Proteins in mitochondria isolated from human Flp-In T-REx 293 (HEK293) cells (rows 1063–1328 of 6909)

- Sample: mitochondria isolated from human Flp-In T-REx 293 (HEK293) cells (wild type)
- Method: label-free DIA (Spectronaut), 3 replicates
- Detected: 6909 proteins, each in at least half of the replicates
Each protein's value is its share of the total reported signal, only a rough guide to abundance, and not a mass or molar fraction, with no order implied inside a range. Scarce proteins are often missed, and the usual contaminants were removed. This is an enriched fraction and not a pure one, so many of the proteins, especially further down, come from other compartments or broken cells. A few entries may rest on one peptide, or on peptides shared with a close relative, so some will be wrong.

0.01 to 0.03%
- AARSD1 – Alanyl-tRNA editing protein Aarsd1 [Q9BTE6]
- AASS – Alpha-aminoadipic semialdehyde synthase, mitochondrial [Q9UDR5]
- ABCB6 – ATP-binding cassette sub-family B member 6 [Q9NP58]
- ACBD6 – Acyl-CoA-binding domain-containing protein 6 [Q9BR61]
- ACOT9 – Acyl-coenzyme A thioesterase 9, mitochondrial [Q9Y305]
- ACP1 – Low molecular weight phosphotyrosine protein phosphatase [P24666]
- ACSL4 – Long-chain-fatty-acid--CoA ligase 4 [O60488]
- ACTN1 – Alpha-actinin-1 [P12814]
- ADD1 – Alpha-adducin [P35611]
- ADD3 – Gamma-adducin [Q9UEY8]
- AHCY – Adenosylhomocysteinase [P23526]
- AHNAK – Neuroblast differentiation-associated protein AHNAK [Q09666]
- AIDA – Axin interactor, dorsalization-associated protein [Q96BJ3]
- AIMP1 – Aminoacyl tRNA synthase complex-interacting multifunctional protein 1 [Q12904]
- AIMP2 – Aminoacyl tRNA synthase complex-interacting multifunctional protein 2 [Q13155]
- AKAP1 – A-kinase anchor protein 1, mitochondrial [Q92667]
- ALDH9A1 – 4-trimethylaminobutyraldehyde dehydrogenase [P49189]
- ALG3 – Dol-P-Man:Man(5)GlcNAc(2)-PP-Dol alpha-1,3-mannosyltransferase [Q92685]
- ALG5 – Dolichyl-phosphate beta-glucosyltransferase [Q9Y673]
- AMFR – E3 ubiquitin-protein ligase AMFR [Q9UKV5]
- ANKLE2 – Ankyrin repeat and LEM domain-containing protein 2 [Q86XL3]
- ANP32A – Acidic leucine-rich nuclear phosphoprotein 32 family member A [P39687]
- AP2S1 – AP-2 complex subunit sigma [P53680]
- APH1A – Gamma-secretase subunit APH-1A [Q96BI3]
- APRT – Adenine phosphoribosyltransferase [P07741]
- ARPC2 – Actin-related protein 2/3 complex subunit 2 [O15144]
- ARPC5L – Actin-related protein 2/3 complex subunit 5-like protein [Q9BPX5]
- ARPP19 – cAMP-regulated phosphoprotein 19 [P56211]
- ASPH – Aspartyl/asparaginyl beta-hydroxylase [Q12797]
- ATP6AP1 – V-type proton ATPase subunit S1 [Q15904]
- ATP6AP2 – Renin receptor [O75787]
- ATP6V1B2 – V-type proton ATPase subunit B, brain isoform [P21281]
- AUP1 – Lipid droplet-regulating VLDL assembly factor AUP1 [Q9Y679]
- AURKAIP1 – Small ribosomal subunit protein mS38 [Q9NWT8]
- B3GALT6 – Beta-1,3-galactosyltransferase 6 [Q96L58]
- BAG2 – BAG family molecular chaperone regulator 2 [O95816]
- BAK1 – Bcl-2 homologous antagonist/killer [Q16611]
- BCKDHA – 2-oxoisovalerate dehydrogenase subunit alpha, mitochondrial [P12694]
- BCS1L – Mitochondrial chaperone BCS1 [Q9Y276]
- BNIP1 – Vesicle transport protein SEC20 [Q12981]
- BPHL – Serine hydrolase BPHL [Q86WA6]
- BPNT2 – Golgi-resident adenosine 3',5'-bisphosphate 3'-phosphatase [Q9NX62]
- BRD8 – Bromodomain-containing protein 8 [Q9H0E9]
- BRK1 – Protein BRICK1 [Q8WUW1]
- CACYBP – Calcyclin-binding protein [Q9HB71]
- CADM4 – Cell adhesion molecule 4 [Q8NFZ8]
- CALD1 – Caldesmon [Q05682]
- CAPRIN1 – Caprin-1 [Q14444]
- CAPZA2 – F-actin-capping protein subunit alpha-2 [P47755]
- CASK – Peripheral plasma membrane protein CASK [O14936]
- CAVIN1 – Caveolae-associated protein 1 [Q6NZI2]
- CCDC51 – Mitochondrial potassium channel [Q96ER9]
- CD151 – CD151 antigen [P48509]
- CD320 – CD320 antigen [Q9NPF0]
- CDIPT – CDP-diacylglycerol--inositol 3-phosphatidyltransferase [O14735]
- CERS2 – Ceramide synthase 2 [Q96G23]
- CIRBP – Cold-inducible RNA-binding protein [Q14011]
- CLINT1 – Clathrin interactor 1 [Q14677]
- CLPTM1L – Lipid scramblase CLPTM1L [Q96KA5]
- CNN3 – Calponin-3 [Q15417]
- CNOT3 – CCR4-NOT transcription complex subunit 3 [O75175]
- CNRIP1 – CB1 cannabinoid receptor-interacting protein 1 [Q96F85]
- COQ9 – Ubiquinone biosynthesis protein COQ9, mitochondrial [O75208]
- CPNE3 – Copine-3 [O75131]
- CPT2 – Carnitine O-palmitoyltransferase 2, mitochondrial [P23786]
- CRTAP – Cartilage-associated protein [O75718]
- CRYZ – Quinone oxidoreductase [Q08257]
- CSTB – Cystatin-B [P04080]
- CTSL – Procathepsin L [P07711]
- CYB5R1 – NADH-cytochrome b5 reductase 1 [Q9UHQ9]
- DARS1 – Aspartate--tRNA ligase, cytoplasmic [P14868]
- DCAKD – Dephospho-CoA kinase domain-containing protein [Q8WVC6]
- DCTN2 – Dynactin subunit 2 [Q13561]
- DCXR – L-xylulose reductase [Q7Z4W1]
- DDX21 – Nucleolar RNA helicase 2 [Q9NR30]
- DDX39B – Spliceosome RNA helicase DDX39B [Q13838]
- DENR – Density-regulated protein [O43583]
- DNAJC11 – DnaJ homolog subfamily C member 11 [Q9NVH1]
- DPY30 – Protein dpy-30 homolog [Q9C005]
- DPYSL3 – Dihydropyrimidinase-related protein 3 [Q14195]
- DPYSL5 – Dihydropyrimidinase-related protein 5 [Q9BPU6]
- DTYMK – Thymidylate kinase [P23919]
- DUT – Deoxyuridine 5'-triphosphate nucleotidohydrolase, mitochondrial [P33316]
- DYNC1LI1 – Cytoplasmic dynein 1 light intermediate chain 1 [Q9Y6G9]
- EDC3 – Enhancer of mRNA-decapping protein 3 [Q96F86]
- EDC4 – Enhancer of mRNA-decapping protein 4 [Q6P2E9]
- EEF1E1 – Eukaryotic translation elongation factor 1 epsilon-1 [O43324]
- EIF3B – Eukaryotic translation initiation factor 3 subunit B [P55884]
- EIF3C – Eukaryotic translation initiation factor 3 subunit C [Q99613]
- EIF3F – Eukaryotic translation initiation factor 3 subunit F [O00303]
- EIF3H – Eukaryotic translation initiation factor 3 subunit H [O15372]
- EIF4B – Eukaryotic translation initiation factor 4B [P23588]
- EIF4E – Eukaryotic translation initiation factor 4E [P06730]
- ELOB – Elongin-B [Q15370]
- EMC1 – ER membrane protein complex subunit 1 [Q8N766]
- EMC3 – ER membrane protein complex subunit 3 [Q9P0I2]
- ENAH – Protein enabled homolog [Q8N8S7]
- EPCAM – Epithelial cell adhesion molecule [P16422]
- EPS15L1 – Epidermal growth factor receptor substrate 15-like 1 [Q9UBC2]
- ERO1B – ERO1-like protein beta [Q86YB8]
- ESYT2 – Extended synaptotagmin-2 [A0FGR8]
- ETFDH – Electron transfer flavoprotein-ubiquinone oxidoreductase, mitochondrial [Q16134]
- FAHD1 – Oxaloacetate tautomerase FAHD1, mitochondrial [Q6P587]
- FAM133B – Protein FAM133B [Q5BKY9]
- FASN – Fatty acid synthase [P49327]
- FEN1 – Flap endonuclease 1 [P39748]
- FHL1 – Four and a half LIM domains protein 1 [Q13642]
- FKBP9 – Peptidyl-prolyl cis-trans isomerase FKBP9 [O95302]
- FLNB – Filamin-B [O75369]
- FMC1 – Protein FMC1 homolog [Q96HJ9]
- FUBP1 – Far upstream element-binding protein 1 [Q96AE4]
- FXN – Frataxin, mitochondrial [Q16595]
- GAA – Lysosomal alpha-glucosidase [P10253]
- GCDH – Glutaryl-CoA dehydrogenase, mitochondrial [Q92947]
- GDI2 – Rab GDP dissociation inhibitor beta [P50395]
- GLO1 – Lactoylglutathione lyase [Q04760]
- GNB4 – Guanine nucleotide-binding protein subunit beta-4 [Q9HAV0]
- GNG4 – Guanine nucleotide-binding protein G(I)/G(S)/G(O) subunit gamma-4 [P50150]
- GOLT1B – Vesicle transport protein GOT1B [Q9Y3E0]
- GPT2 – Alanine aminotransferase 2 [Q8TD30]
- GRPEL2 – GrpE protein homolog 2, mitochondrial [Q8TAA5]
- GSR – Glutathione reductase, mitochondrial [P00390]
- HAGH – Hydroxyacylglutathione hydrolase, mitochondrial [Q16775]
- HAX1 – HCLS1-associated protein X-1 [O00165]
- HDLBP – Vigilin [Q00341]
- HINT1 – Adenosine 5'-monophosphoramidase HINT1 [P49773]
- HNRNPR – Heterogeneous nuclear ribonucleoprotein R [O43390]
- IARS1 – Isoleucine--tRNA ligase, cytoplasmic [P41252]
- ILVBL – 2-hydroxyacyl-CoA lyase 2 [A1L0T0]
- IQGAP2 – Ras GTPase-activating-like protein IQGAP2 [Q13576]
- ISCA2 – Iron-sulfur cluster assembly 2 homolog, mitochondrial [Q86U28]
- ISCU – Iron-sulfur cluster assembly enzyme ISCU [Q9H1K1]
- KGD4 – Alpha-ketoglutarate dehydrogenase component 4 [P82909]
- KIAA2013 – Uncharacterized protein KIAA2013 [Q8IYS2]
- LAMB1 – Laminin subunit beta-1 [P07942]
- LAMTOR3 – Ragulator complex protein LAMTOR3 [Q9UHA4]
- LGMN – Legumain [Q99538]
- LIMA1 – LIM domain and actin-binding protein 1 [Q9UHB6]
- LIPA – Lysosomal acid lipase/cholesteryl ester hydrolase [P38571]
- LMNA – Prelamin-A/C [P02545]
- LMNB2 – Lamin-B2 [Q03252]
- LPCAT3 – Lysophospholipid acyltransferase 5 [Q6P1A2]
- LRRC1 – Leucine-rich repeat-containing protein 1 [Q9BTT6]
- LSM12 – Protein LSM12 [Q3MHD2]
- LSR – Lipolysis-stimulated lipoprotein receptor [Q86X29]
- M6PR – Cation-dependent mannose-6-phosphate receptor [P20645]
- MAIP1 – m-AAA protease-interacting protein 1, mitochondrial [Q8WWC4]
- MAP1LC3B2/MAP1LC3B – Microtubule-associated protein 1 light chain 3 beta 2 [A6NCE7]
- MARS1 – Methionine--tRNA ligase, cytoplasmic [P56192]
- MATR3 – Matrin-3 [P43243]
- MCFD2 – Multiple coagulation factor deficiency protein 2 [Q8NI22]
- MDH1 – Malate dehydrogenase, cytoplasmic [P40925]
- MGST1 – Microsomal glutathione S-transferase 1 [P10620]
- MIA3 – Transport and Golgi organization protein 1 homolog [Q5JRA6]
- MIPEP – Mitochondrial intermediate peptidase [Q99797]
- MPC2 – Mitochondrial pyruvate carrier 2 [O95563]
- MPST – 3-mercaptopyruvate sulfurtransferase [P25325]
- MRM3 – rRNA methyltransferase 3, mitochondrial [Q9HC36]
- MRPL15 – Large ribosomal subunit protein uL15m [Q9P015]
- MRPL16 – Large ribosomal subunit protein uL16m [Q9NX20]
- MRPL21 – Large ribosomal subunit protein bL21m [Q7Z2W9]
- MRPL30 – Large ribosomal subunit protein uL30m [Q8TCC3]
- MRPL35 – Large ribosomal subunit protein bL35m [Q9NZE8]
- MRPL48 – Large ribosomal subunit protein mL48 [Q96GC5]
- MRPL51 – Large ribosomal subunit protein mL51 [Q4U2R6]
- MRPL55 – Large ribosomal subunit protein mL55 [Q7Z7F7]
- MRPL57 – Large ribosomal subunit protein mL63 [Q9BQC6]
- MRPS10 – Small ribosomal subunit protein uS10m [P82664]
- MRPS14 – Small ribosomal subunit protein uS14m [O60783]
- MT-ND4 – NADH-ubiquinone oxidoreductase chain 4 [P03905]
- MTPAP – Poly(A) RNA polymerase, mitochondrial [Q9NVV4]
- MTX2 – Metaxin-2 [O75431]
- NAPA – Alpha-soluble NSF attachment protein [P54920]
- NCAM1 – Neural cell adhesion molecule 1 [P13591]
- NCR3LG1 – Natural cytotoxicity triggering receptor 3 ligand 1 [Q68D85]
- NDUFA12 – NADH dehydrogenase [ubiquinone] 1 alpha subcomplex subunit 12 [Q9UI09]
- NDUFA7 – NADH dehydrogenase [ubiquinone] 1 alpha subcomplex subunit 7 [O95182]
- NDUFAF1 – Complex I intermediate-associated protein 30, mitochondrial [Q9Y375]
- NFS1 – Cysteine desulfurase [Q9Y697]
- NIPSNAP3A – Protein NipSnap homolog 3A [Q9UFN0]
- NME3 – Nucleoside diphosphate kinase 3 [Q13232]
- NPTN – Neuroplastin [Q9Y639]
- NSUN4 – 5-cytosine rRNA methyltransferase NSUN4 [Q96CB9]
- NTPCR – Cancer-related nucleoside-triphosphatase [Q9BSD7]
- NUP210 – Nuclear pore membrane glycoprotein 210 [Q8TEM1]
- NUP35 – Nucleoporin NUP35 [Q8NFH5]
- NUP88 – Nuclear pore complex protein Nup88 [Q99567]
- NUP93 – Nuclear pore complex protein Nup93 [Q8N1F7]
- OCIAD2 – OCIA domain-containing protein 2 [Q56VL3]
- PACSIN2 – Protein kinase C and casein kinase substrate in neurons protein 2 [Q9UNF0]
- PACSIN3 – Protein kinase C and casein kinase substrate in neurons protein 3 [Q9UKS6]
- PAWR – PRKC apoptosis WT1 regulator protein [Q96IZ0]
- PCNP – PEST proteolytic signal-containing nuclear protein [Q8WW12]
- PDLIM5 – PDZ and LIM domain protein 5 [Q96HC4]
- PIN4 – Peptidyl-prolyl cis-trans isomerase NIMA-interacting 4 [Q9Y237]
- PKN2 – Serine/threonine-protein kinase N2 [Q16513]
- PKP2 – Plakophilin-2 [Q99959]
- PLOD3 – Multifunctional procollagen lysine hydroxylase and glycosyltransferase LH3 [O60568]
- PLPP3 – Phospholipid phosphatase 3 [O14495]
- PLS3 – Plastin-3 [P13797]
- PLXNB2 – Plexin-B2 [O15031]
- PMAIP1 – Phorbol-12-myristate-13-acetate-induced protein 1 [Q13794]
- POGLUT3 – Protein O-glucosyltransferase 3 [Q7Z4H8]
- PPA1 – Inorganic pyrophosphatase [Q15181]
- PPIC – Peptidyl-prolyl cis-trans isomerase C [P45877]
- PPP1CB – Serine/threonine-protein phosphatase PP1-beta catalytic subunit [P62140]
- PRKDC – DNA-dependent protein kinase catalytic subunit [P78527]
- PTGES2 – Prostaglandin E synthase 2 [Q9H7Z7]
- PVR – Poliovirus receptor [P15151]
- PXMP2 – Peroxisomal membrane protein 2 [Q9NR77]
- RAB8A – Ras-related protein Rab-8A [P61006]
- RAP2B – Ras-related protein Rap-2b [P61225]
- RARS1 – Arginine--tRNA ligase, cytoplasmic [P54136]
- RBBP4 – Histone-binding protein RBBP4 [Q09028]
- RBM39 – RNA-binding protein 39 [Q14498]
- RNF185 – E3 ubiquitin-protein ligase RNF185 [Q96GF1]
- RPL21 – Large ribosomal subunit protein eL21 [P46778]
- RPL30 – Large ribosomal subunit protein eL30 [P62888]
- SAP18 – Histone deacetylase complex subunit SAP18 [O00422]
- SARNP – SAP domain-containing ribonucleoprotein [P82979]
- SEPTIN7 – Septin-7 [Q16181]
- SEPTIN9 – Septin-9 [Q9UHD8]
- SERINC1 – Serine incorporator 1 [Q9NRX5]
- SFPQ – Splicing factor, proline- and glutamine-rich [P23246]
- SLC27A2 – Long-chain fatty acid transport protein 2 [O14975]
- SLC35B2 – Adenosine 3'-phospho 5'-phosphosulfate transporter 1 [Q8TB61]
- SLC39A10 – Zinc transporter ZIP10 [Q9ULF5]
- SLC5A6 – Sodium-dependent multivitamin transporter [Q9Y289]
- SMAP2 – Stromal membrane-associated protein 2 [Q8WU79]
- SMIM12 – Small integral membrane protein 12 [Q96EX1]
- SNRNP70 – U1 small nuclear ribonucleoprotein 70 kDa [P08621]
- SNRPA1 – U2 small nuclear ribonucleoprotein A' [P09661]
- SORD – Sorbitol dehydrogenase [Q00796]
- SPCS3 – Signal peptidase complex subunit 3 [P61009]
- SPNS1 – Protein spinster homolog 1 [Q9H2V7]
- SPTLC1 – Serine palmitoyltransferase 1 [O15269]
- SRP14 – Signal recognition particle 14 kDa protein [P37108]
- SRP9 – Signal recognition particle 9 kDa protein [P49458]
- SRPRA – Signal recognition particle receptor subunit alpha [P08240]
- STIP1 – Stress-induced-phosphoprotein 1 [P31948]
- STRAP – Serine-threonine kinase receptor-associated protein [Q9Y3F4]
- TENM1 – Teneurin-1 [Q9UKZ4]
- THEM6 – Protein THEM6 [Q8WUY1]
- TMED9 – Transmembrane emp24 domain-containing protein 9 [Q9BVK6]
- TMEM11 – Transmembrane protein 11, mitochondrial [P17152]
- TMEM126A – Transmembrane protein 126A [Q9H061]
- TMEM160 – Transmembrane protein 160 [Q9NX00]
- TMEM192 – Transmembrane protein 192 [Q8IY95]
- TMT1A – Thiol S-methyltransferase TMT1A [Q9H8H3]
- TMTC3 – Protein O-mannosyl-transferase TMTC3 [Q6ZXV5]
- TMX2 – Thioredoxin-related transmembrane protein 2 [Q9Y320]
- TOMM7 – Mitochondrial import receptor subunit TOM7 homolog [Q9P0U1]
- TRIM2 – Tripartite motif-containing protein 2 [Q9C040]
- TRIM28 – Transcription intermediary factor 1-beta [Q13263]
- TSPO – Translocator protein [P30536]
- TUBB2B – Tubulin beta-2B chain [Q9BVA1]
- UFC1 – Ubiquitin-fold modifier-conjugating enzyme 1 [Q9Y3C8]
- UFL1 – E3 UFM1-protein ligase 1 [O94874]
- UQCC4 – Ubiquinol-cytochrome c reductase complex assembly factor 4 [Q4G0I0]
- VAMP7 – Vesicle-associated membrane protein 7 [P51809]
- VAMP8 – Vesicle-associated membrane protein 8 [Q9BV40]
- VARS2 – Valine--tRNA ligase, mitochondrial [Q5ST30]
- WASF2 – Actin-binding protein WASF2 [Q9Y6W5]
- WFS1 – Wolframin [O76024]
- YME1L1 – ATP-dependent zinc metalloprotease YME1L1 [Q96TA2]
- YWHAH – 14-3-3 protein eta [Q04917]